Reticulon-3 (Rtn3) in Rattus norvegicus [Q6RJR6]

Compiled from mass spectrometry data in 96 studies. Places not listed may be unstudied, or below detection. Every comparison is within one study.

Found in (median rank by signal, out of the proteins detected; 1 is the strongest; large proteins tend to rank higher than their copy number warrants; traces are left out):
cultured neuronal cells: rank 130 of 6300 (1 study)
frontal cortex: rank 270 of 5800 (2 studies, 85 to 460)
spinal cord: rank 280 of 5500 (4 studies, 120 to 540)
trigeminal ganglion: rank 280 of 4800 (1 study)
blood: rank 160 of 1400 (1 study)
nucleus accumbens: rank 370 of 5900 (2 studies, 320 to 420)
medial prefrontal cortex: rank 330 of 4500 (1 study)
medial amygdala: rank 340 of 4500 (1 study)
neocortex: rank 290 of 3300 (1 study)
hippocampus: rank 400 of 4200 (10 studies, middle half 300 to 520)
glomerulus: rank 500 of 6200 (1 study)
spermatocytes: rank 420 of 4300 (1 study)
INS-1E cells: rank 520 of 6300 (2 studies, 170 to 870)
spermatids: rank 430 of 4200 (1 study)
spinal dorsal horn: rank 270 of 1700 (1 study)
left atrium: rank 510 of 5600 (1 study)
submandibular gland: rank 500 of 4700 (1 study)
cortical neurons: rank 420 of 3300 (2 studies, 280 to 570)
right atrium: rank 560 of 5700 (1 study)
brain: rank 420 of 3000 (8 studies, middle half 300 to 510)
lateral septum: rank 510 of 3800 (1 study)
astrocytes: rank 410 of 2200 (2 studies, 300 to 510)
cerebral cortex: rank 580 of 3900 (1 study)
NR8383 cells: rank 580 of 3700 (2 studies, 340 to 810)
thymus: rank 610 of 3800 (1 study)
kidney tubules: rank 770 of 5900 (1 study)
bone marrow mesenchymal stromal cells: rank 860 of 7300 (1 study)
cochlea: rank 530 of 2000 (1 study)
cerebellum molecular layer: rank 840 of 5100 (1 study)
atrial cardiomyocytes: rank 800 of 4400 (1 study)
left ventricle: rank 900 of 5400 (1 study)
right ventricle: rank 930 of 5300 (1 study)
lung: rank 930 of 5100 (3 studies, 300 to 2900)
Sertoli cells: rank 880 of 4400 (1 study)
heart: rank 950 of 4400 (7 studies, 680 to 1300)
cerebellar white matter: rank 1000 of 4900 (1 study)
C6 cells: rank 470 of 1100 (2 studies, 470 to 480)
cardiomyocytes: rank 950 of 3500 (4 studies, 640 to 2100)
PC12 cells: rank 1000 of 3700 (2 studies, 340 to 1700)
NR8383 macrophages: rank 610 of 1300 (1 study)
kidney: rank 1000 of 2900 (5 studies, 570 to 1500)
primary hepatocytes: rank 950 of 2200 (1 study)
colon: rank 950 of 1800 (1 study)
RCS cells: rank 1300 of 3400 (1 study)
heart left ventricle: rank 1400 of 3300 (4 studies, 990 to 1900)
INS-1 832/13 cells: rank 1500 of 3200 (1 study)
cardiomyocyte-neuron co-culture: rank 1300 of 2500 (1 study)
liver: rank 1500 of 3000 (8 studies, middle half 1300 to 1600)
testis: rank 1500 of 3000 (4 studies, 1300 to 3800)
visual cortex: rank 1300 of 1900 (1 study)
heart ventricle: rank 1400 of 2100 (1 study)
INS-1 cells: rank 2200 of 5000 (1 study)
cardiac fibroblasts: rank 1900 of 2800 (1 study)
oligodendrocyte precursor cells: rank 2300 of 3400 (1 study)
neurointermediate lobe of pituitary: rank 4100 of 7400 (2 studies, 3300 to 4900)

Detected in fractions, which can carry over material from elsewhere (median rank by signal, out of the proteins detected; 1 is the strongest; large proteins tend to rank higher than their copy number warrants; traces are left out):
INS-1E cells, membranes: rank 140 of 9300 (1 study)
cultured neurons, membranes: rank 150 of 2300 (1 study)
hippocampus, synaptoneurosomes: rank 200 of 3800 (1 study)
brain, synaptic vesicles: rank 180 of 2300 (2 studies, 140 to 210)
frontal cortex, synaptosomes: rank 360 of 6700 (1 study)
prefrontal cortex, synaptosomes: rank 260 of 1800 (1 study)
striatum, membranes: rank 330 of 2400 (1 study)
INS-1E cells, nucleus: rank 800 of 9300 (1 study)
liver, microsomes: rank 730 of 5400 (1 study)
hippocampus, synaptosomes: rank 480 of 1800 (1 study)
cultured neuronal cells, culture medium: rank 750 of 2900 (1 study)
L6 myoblasts, membranes: rank 1100 of 6200 (1 study)
NCI-H358 cells in decellularized lung scaffold, extracellular matrix extract (Homo sapiens with Rattus norvegicus): rank 850 of 3000 (1 study)

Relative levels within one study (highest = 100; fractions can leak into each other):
brain 100, lung 16, kidney 10, heart 10, down to spleen 3
fractions of INS-1E cells: membranes 100, whole 67, nucleus 22, cytoplasm 1

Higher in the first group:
ATG5 knockout vs wild type [rat PC12 cells (total cell lysate)]: 3.7-fold (n=3)

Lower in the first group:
MCAO with 14 days reperfusion vs sham [right cerebral cortex of adult rats]: 1.6-fold (n=4)
3 days of differentiation vs undifferentiated myoblasts [membrane-enriched fraction of rat L6 myoblast cell line differentiated into myotubes]: 1.4-fold (n=3)
Tbx18 transduction vs GFP transduction [neonatal rat ventricular myocytes in culture]: 2.2-fold (n=5)

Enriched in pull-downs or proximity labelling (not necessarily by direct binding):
UV crosslinking vs no UV, after pacSph labelling [streptavidin pull-downs of pacSph-labelled sphingolipid-protein complexes from Sgpl1-knockout rat Ins1E cells]: 4.7-fold (n=4, technical repeats)

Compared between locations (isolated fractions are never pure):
brain vs liver [Rattus norvegicus]: 5.3-fold higher (n=3)
cytoplasm vs total lysate [Rattus norvegicus INS-1E cells]: 64-fold lower (n=3)
nucleus vs total lysate [Rattus norvegicus INS-1E cells]: 3.2-fold lower (n=3)
liver vs brain [Rattus norvegicus]: 14-fold lower (n=8, technical repeats)